Sus scrofa APIP Methylthioribulose-1-phosphate dehydratase

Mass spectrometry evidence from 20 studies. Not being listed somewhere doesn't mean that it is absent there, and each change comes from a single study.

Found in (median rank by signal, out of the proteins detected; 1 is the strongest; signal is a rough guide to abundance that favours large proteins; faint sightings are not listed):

- fermented sausage (Sus scrofa with Lactococcus lactis) | rank 310 of 1900 (1 study)
- stomach fundus | rank 700 of 2400 (1 study)
- skeletal muscle | rank 790 of 3000 (1 study)
- liver | rank 990 of 3700 (2 studies, 860 to 1100)
- pancreas | rank 1400 of 6500 (2 studies, 1300 to 1400)
- longissimus dorsi muscle | rank 1300 of 5100 (1 study)
- right ventricle | rank 1400 of 5000 (1 study)
- left ventricle | rank 1400 of 5000 (1 study)
- pituitary gland | rank 1500 of 6400 (1 study)
- heart left ventricle | rank 1300 of 3500 (1 study)
- right atrium | rank 1600 of 5200 (1 study)
- left atrium | rank 1700 of 5200 (1 study)
- lung | rank 1700 of 4600 (1 study)
- lung | rank 1700 of 4200 (2 studies, 1200 to 2300)
- lung lower lobe | rank 1700 of 3200 (1 study)
- kidney | rank 1800 of 3300 (1 study)
- lung upper lobe | rank 1700 of 2900 (1 study)
- pancreatic ductal organoids | rank 3000 of 8300 (1 study)
- endometrium | rank 2900 of 5100 (1 study)
- anterior pituitary cells | rank 3400 of 6400 (1 study)
- cerebral cortex | rank 3000 of 4600 (1 study)
- caudate nucleus | rank 3500 of 5100 (1 study)

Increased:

- longissimus dorsi muscle of large-body Lijiang pigs; 6 months vs 0 months old, large-body Lijiang pigs: 1.6x (n=3)
- longissimus dorsi muscle of small-body Lijiang pigs; 6 months vs 0 months old, small-body Lijiang pigs: 2.8x (n=3)

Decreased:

- skeletal muscle (tibialis cranialis) of 3.5-month-old pigs; Duchenne muscular dystrophy model (DMD exon 52 deletion) vs wild type: 2.2x (n=3)